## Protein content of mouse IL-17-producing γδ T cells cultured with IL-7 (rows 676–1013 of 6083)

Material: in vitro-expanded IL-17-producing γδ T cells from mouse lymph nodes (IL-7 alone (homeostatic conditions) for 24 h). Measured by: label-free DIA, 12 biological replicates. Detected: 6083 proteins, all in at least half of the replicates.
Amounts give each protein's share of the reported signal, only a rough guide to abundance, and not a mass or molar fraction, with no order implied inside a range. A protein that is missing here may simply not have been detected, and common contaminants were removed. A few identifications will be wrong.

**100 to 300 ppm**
- Aars1
- Abcf2
- Acadm
- Acads
- Acat1
- Acly
- Actr1a
- Adh5
- Ahsa1
- Ak2
- Aldh18a1
- Anxa7
- Ap1b1
- Ap2b1
- Api5
- Arcn1
- Arhgap1
- Arhgap45
- Arhgef6
- Atp1a1
- Atp2a3
- Atp2b4
- Atp5pb
- Atp6v1a
- Atp6v1h
- Bcat2
- Bcl11b
- Bicdl1
- Bin2
- Blk
- Bri3bp
- Bzw1
- Calu
- Camk2g
- Capn1
- Casp3
- Casp8
- Cast
- Cat
- Cd82
- Cdk1
- Celf1
- Celf2
- Cept1
- Chchd3
- Chmp2a
- Chmp4b
- Cisd1
- Copb2
- Cope
- Copz1
- Coro1b
- Coro7
- Cox7a2
- Cox7c
- Cse1l
- Csrp1
- Ctbp1
- Dad1
- Dazap1
- Dbnl
- Dctn2
- Ddt
- Ddx17
- Ddx19a
- Ddx21
- Ddx56
- Dgat1
- Dhfr
- Dhrs4
- Dhx9
- Dnaja2
- Dnajc3
- Dnajc9
- Dnm2
- Dock10
- Dut
- Dync1li1
- Eif2s1
- Eif2s2
- Eif3a
- Eif3b
- Eif3c
- Eif3d
- Eif3e
- Eif3f
- Eif3k
- Eif4b
- Eif4g1
- Eif4g3
- Eif4h
- Eif6
- Elavl1
- Elmo2
- Eloc
- Elp5
- Erh
- Erp29
- Erp44
- Ewsr1
- Far1
- Fen1
- Fis1
- Flii
- Fnbp1
- Fth1
- G3bp1
- Galnt1
- Gars1
- Gatd3
- Gbp2
- Gbp6
- Git1
- Glg1
- Gls
- Gmppb
- Gmps
- Gnai3
- Gpx4
- Grb2
- Gsn
- Gsr
- Gtpbp4
- Gvin1
- H1-2
- H2-Q9
- Hadha
- Hcfc1
- Hdgf
- Hexb
- Hk2
- Hnrnpll
- Hnrnpul1
- Hpcal1
- Hsph1
- Idh3a
- Idh3g
- Ifi30
- Immt
- Impdh2
- Iqgap2
- Irf2bp2
- Ivns1abp
- Jpt1
- Kars1
- Kcnab2
- Khsrp
- Lcp2
- Lman1
- Lonp1
- Lpcat3
- Lpxn
- Lrrc59
- Lrrfip1
- Lypla2
- M6pr
- Macf1
- Magoh/Magohb
- Map4
- Mapk1
- Mapk14
- Mat2a
- Matr3
- Mbnl2/Mbnl1
- Mbnl3
- Me2
- Mical1
- Mki67
- Mogs
- Mrm3
- Mrpl32
- Msh2
- Msh6
- Mtpn
- Mvp
- Myo1f
- Naga
- Nasp
- Ncapd2
- Ndrg1
- Ndrg2
- Ndufa4
- Ndufb10
- Ndufb8
- Nop53
- Nop56
- Nop58
- Nptn
- Nsf
- Nt5c
- Nudc
- Nudt21
- Nudt5
- Numa1
- Nup210
- Nup93
- Oat
- Ogdh
- Ostc
- Otub1
- Pabpn1
- Pacs1
- Paics
- Parp1
- Pdcd10
- Pdha1
- Pgls
- Pgm1
- Pik3ap1
- Pitpna
- Pkn1
- Plaa
- Pmm2
- Polr2a
- Ppa1
- Ppil4
- Ppm1g
- Ppp2ca
- Ppwd1
- Prdx3
- Prkacb
- Prkcsh
- Prmt1
- Psat1
- Psma3
- Psmb10
- Psmb3
- Psmc3
- Psmc5
- Psmc6
- Psmd11
- Psmd13
- Psmd14
- Psmd3
- Pstpip1
- Ptpn1
- Ptpn6
- Ptpra
- Pygb
- Rab2a
- Rab8a
- Rab8b
- Rap1a
- Rars1
- Rbm8a
- Rcc1
- Rcsd1
- Rdx
- Rhog
- Ripk3
- Rnps1
- Rpa2
- Rpa3
- Rpl28
- Rps21
- Rps27
- Rps6ka3
- Rps6ka5
- Rsu1
- Rtcb
- Rtn3
- Rtn4
- Ruvbl2
- Sae1
- Sap18
- Sars1
- Sart1
- Sdf2l1
- Sdhb
- Sec11c
- Sec13
- Sec22b
- Sec31a
- Sec61a1
- Septin6
- Sh3kbp1
- Slc25a12
- Slc25a24
- Slc2a3
- Sltm
- Smarca5
- Smarcb1
- Smc1a
- Smc2
- Snrnp200
- Snrnp40
- Snx1
- Sod1
- Sod2
- Sp100
- Srp54
- Srrm2
- Srrt
- Srsf10
- Srsf4
- Srsf6
- Ssrp1
- Stk24
- Stk26
- Strap
- Stt3a
- Supt16h
- Tap1
- Tap2
- Tecr
- Thop1
- Tiprl
- Tm9sf3
- Tmem109
- Tmem209
- Tmem39b
- Tmem43
- Tnip1
- Tnpo1
- Top2a
- Tpp2
- Ttll12
- Tufm
- Txnrd1
- U2af1
- Uba2
- Ube2k
- Ube2m
- Uggt1
- Uqcrc2
- Uqcrfs1
- Usp5
- Utp20
- Vapb
- Vav1
- Vps33b
- Vps35
- Vps52
- Wasf2
- Wnk1
- Xpo1
- Zc3h15
- Zdhhc18